## Cuedc2 CUE domain-containing protein 2, Mus musculus [Q9CXX9]

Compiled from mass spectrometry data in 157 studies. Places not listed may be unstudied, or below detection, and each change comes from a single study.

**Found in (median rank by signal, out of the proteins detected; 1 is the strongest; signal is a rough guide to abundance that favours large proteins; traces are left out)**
  mast cells: no. 2200 of 6600 (1 study)
  BV-2 cells: no. 2300 of 6200 (3 studies, 1900 to 4000)
  immortalized macrophages: no. 1900 of 3400 (2 studies, 990 to 2800)
  cortex: no. 2700 of 6700 (1 study)
  retina: no. 2700 of 6100 (3 studies, 1600 to 3900)
  microglia: no. 2800 of 6700 (4 studies, 2000 to 6300)
  neuroblastoma tumor: no. 3200 of 8200 (2 studies, 2600 to 3800)
  cortical neurons: no. 2900 of 6900 (3 studies, 2400 to 3000)
  diaphragm: no. 2800 of 6100 (1 study)
  embryonic cerebral cortex: no. 2800 of 6200 (2 studies, 2700 to 2900)
  astrocytes: no. 2800 of 6200 (1 study)
  lung adenocarcinoma cells: no. 2800 of 5500 (1 study)
  Ba/F3 cells: no. 2700 of 5300 (2 studies, 2300 to 3200)
  cerebellum: no. 3100 of 6700 (4 studies, 2300 to 3400)
  stomach: no. 3400 of 7700 (1 study)
  sciatic nerve: no. 3200 of 6700 (4 studies, 2900 to 3900)
  BMA3.1A7 cells: no. 3000 of 5500 (1 study)
  hippocampus: no. 3200 of 6600 (14 studies, middle half 2800 to 4500)
  primary neurons: no. 3800 of 9200 (1 study)
  peritoneal macrophages: no. 3300 of 6800 (1 study)
  immortalized bone marrow-derived macrophages: no. 3200 of 6300 (1 study)
  brain: no. 3400 of 6600 (21 studies, middle half 2800 to 4000)
  soleus muscle: no. 2800 of 4500 (2 studies, 2500 to 3100)
  striatum: no. 3400 of 6500 (5 studies, 2600 to 3900)
  Neuro-2a cells: no. 3700 of 7200 (2 studies, 3300 to 4100)
  cultured microglia: no. 3700 of 7000 (1 study)
  bone marrow-derived macrophages: no. 3500 of 6300 (5 studies, 1900 to 5200)
  CLU177 cells: no. 2800 of 4100 (1 study)
  dorsal root ganglion: no. 4200 of 8800 (2 studies, 3800 to 4600)
  RAW264.7 cells: no. 3300 of 5500 (2 studies, 3100 to 3600)
  heart: no. 3300 of 5200 (8 studies, middle half 3000 to 3600)
  quadriceps muscle: no. 3100 of 4700 (2 studies, 2500 to 3700)
  femur: no. 3600 of 6200 (1 study)
  hematopoietic progenitor cells: no. 3800 of 6600 (1 study)
  cerebral cortex: no. 3900 of 6900 (6 studies, 1800 to 5000)
  E0771 cells: no. 3600 of 6000 (1 study)
  pelvis: no. 3700 of 6100 (1 study)
  skeletal muscle: no. 3800 of 6500 (3 studies, 1400 to 4200)
  hypothalamus: no. 4000 of 7100 (3 studies, 3400 to 4200)
  prefrontal cortex: no. 3800 of 6300 (2 studies, 3300 to 4300)
  kidney: no. 3900 of 6600 (1 study)
  blood progenitor cells: no. 4500 of 8300 (1 study)
  spinal cord stem cell cultures: no. 4300 of 7700 (1 study)
  ML-1 cells: no. 4200 of 7100 (1 study)
  NIH-3T3 cells: no. 4100 of 6800 (1 study)
  skin fibroblasts: no. 3700 of 5400 (1 study)
  spleen: no. 4600 of 8400 (4 studies, 4000 to 5600)
  C2C12 cells: no. 4300 of 7200 (1 study)
  lymph node T cells: no. 4200 of 7000 (1 study)
  B cells: no. 4400 of 7500 (1 study)
  thalamus: no. 4800 of 8800 (1 study)
  posterior presomitic mesoderm: no. 4400 of 7400 (1 study)
  anterior presomitic mesoderm: no. 4500 of 7500 (1 study)
  somites: no. 4500 of 7500 (1 study)
  B16-F10 cells: no. 4500 of 7400 (1 study)
  MutuDC cells: no. 4300 of 6400 (1 study)
  forearm bone: no. 4300 of 6400 (1 study)
  Th17 cells: no. 4200 of 6000 (1 study)
  embryonic stem cells: no. 4400 of 6700 (6 studies, 3100 to 4900)
  MIN6 cells: no. 5000 of 8300 (1 study)
  pancreatic cancer cells: no. 4600 of 7100 (1 study)
  embryonic fibroblasts: no. 4800 of 7700 (7 studies, 2600 to 5900)
  CD8+ T cells: no. 4800 of 7700 (3 studies, 3900 to 4900)
  embryo head: no. 4700 of 7400 (1 study)
  fibroblasts: no. 5000 of 7900 (1 study)
  bone marrow inflammatory monocytes: no. 4600 of 6700 (1 study)
  IMG microglial cells: no. 5000 of 7700 (2 studies, 5000 to 5100)
  ovary: no. 5400 of 7900 (1 study)
  thymus: no. 5400 of 8000 (1 study)
  lung: no. 6000 of 8800 (4 studies, 2100 to 6500)
  glomeruli: no. 6600 of 9700 (1 study)

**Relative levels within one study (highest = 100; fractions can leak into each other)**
  BV-2 cells 100, microglia 45, cultured microglia 18
  brain 100, kidney 25, liver 21
  sciatic nerve 100, dorsal spinal cord 81, dorsal root ganglion 68
  fractions of neural stem cells: whole 100, cytosol 46, nucleus 26

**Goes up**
  primary B cells from mouse lymph nodes, activated in culture; LPS + IL-4 stimulation vs naive: 2.8x (n=3)
  primary B cells from mouse lymph nodes; activated vs naive: 13x (n=3)
  CD19+ B cells sorted from lymph nodes of adult C57BL/6 mice; LPS and IL-4 (24 h) vs naive: 4.7x (n=3)
  B cells purified from lymph nodes of adult C57BL/6 mice; anti-CD40 (40 h) vs naive: 4.2x (n=3)
  B cells purified from lymph nodes of adult C57BL/6 mice; anti-CD40 + IL-4 (40 h) vs naive: 5.3x (n=3)
  B cells purified from lymph nodes of adult C57BL/6 mice; anti-IgM (40 h) vs naive: 7.2x (n=3)
  B cells purified from lymph nodes of adult C57BL/6 mice; anti-IgM + anti-CD40 (40 h) vs naive: 6.6x (n=3); this study has 2 more such comparisons
  mouse C3H10T1/2 cells; Acly shRNA knockdown vs control: 2x (n=3)
  activated OT-1 CD8 T cells expanded in culture from mouse lymph nodes, fixed and sorted by cell cycle phase; late G1 (high phospho-Rb) vs G0/early G1 (low phospho-Rb): 1.9x (n=3)
  CD8+ T cells from wild-type mice; CD3/CD28 stimulation for 48 h vs not stimulated, Foxk1 knockout: 4.7x (n=4)
  medium conditioned for 24 h by gonadal white adipose tissue adipocytes from high-fat-diet-fed mice; medium from Atg7 knockout adipocytes vs medium from wild type adipocytes, both on high-fat diet: 1.5x (n=4)
  liver of male C57BL/6 mice; CCl4 vs olive oil control: 1.3x (n=3)

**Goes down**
  primary B cells from mouse lymph nodes; MYCi361 vs untreated, both activated: 1.5x (n=3)
  splenic CD23+ B cells from mice, purified and stimulated in vitro; TLR9 ligand added vs none, in wild-type B cells stimulated with anti-IgM and anti-CD40: 1.9x (n=4)
  splenic CD23+ B cells from mice, purified and stimulated in vitro; TLR9 ligand added vs none, in Rock1 knockout B cells stimulated with anti-IgM and anti-CD40: 1.8x (n=4)
  mouse Ba/F3 cells expressing FLT3-ITD with the insertion in the juxtamembrane domain; quizartinib (24 h) vs untreated: 1.6x (n=4)
  membrane fraction of bone marrow cells from INR leukemic mice cultured ex vivo; methyl beta-cyclodextrin (6 h) vs vehicle: 1.7x (n=3)
  cultured dorsal root ganglion explants of adult wild-type mice; oxaliplatin (50 uM, 48 h) vs vehicle: 1.9x (n=4)
  cultured dorsal root ganglion explants of adult wild-type mice; oxaliplatin (25 uM, 48 h) vs vehicle: 1.5x (n=4)
  mouse embryonic fibroblasts with wild-type eIF2α (S/S); 200 nM halofuginone (5 h) vs untreated, in eIF2α S/S cells: 2.5x (n=2)
  mouse embryonic fibroblasts with non-phosphorylatable eIF2α (S51A, A/A); 200 nM halofuginone (5 h) vs untreated, in eIF2α A/A cells: 3.1x (n=2)
  left ventricle of adult mice; high-fat diet, L-NAME and chronic hypoxia vs standard chow diet: 1.8x (n=5)
  Lin-negative leukemia stem cells sorted from spleens of leukemic mice; Slc6a6 (TauT) knockout vs wild type: 1.9x (n=5)
  mouse macrophages in culture; Neisseria OMVs (50 µg/mL, 24 h) vs PBS: 2.7x (n=3)
  cultured primary mouse mast cells; IgE and IL-33 vs untreated: 1.6x (n=4)
  cultured primary mouse mast cells; IgE, IL-4 and IL-33 vs untreated: 1.8x (n=4)
  mouse embryonic fibroblast (MEF) cells; osmotic stress (sucrose 450 mosm/L, 24 h) vs control medium, both mock transfected: quantified only in mock control (n=5)
  MutuDC dendritic cell line from mouse; CpG vs mock: 3.7x (n=3)
  primary hepatocytes isolated from liver of adult male C57BL/6NTac mice and 2D-cultured vs liver of adult male C57BL/6NTac mice; 24 h 2D culture of primary hepatocytes vs whole liver: quantified only in Liver (n=8)
  RAW264.7-Dox-Cas9 mouse macrophage cells with Cas9 induced by doxycycline; LPS vs untreated, in ROSA control knockout cells: 1.5x (n=3)
  spleen of C57BL/6J mice; 8 weeks vs 4 weeks of age: 1.8x (n=10)
  splenic B cells from adult C57BL/6J mice; fluvastatin pre-treatment vs none, both LPS + IL-4 in cholesterol-free medium: 3.2x (n=4)

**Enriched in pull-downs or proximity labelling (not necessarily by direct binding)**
  streptavidin pull-downs of biotinylated proteins from mouse cortical neurons; Homer1 turboID vs cytosolic turboID: 2x (n=2)

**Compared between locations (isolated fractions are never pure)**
  Mus musculus; kidney vs brain: 4x lower (n=2)
  Mus musculus; liver vs brain: 4.8x lower (n=2)
  mouse neural stem cells; nucleus vs whole cell input: 3.3x lower (n=4)
  mouse neural stem cells; nucleus vs cytosol: 1.8x lower (n=4)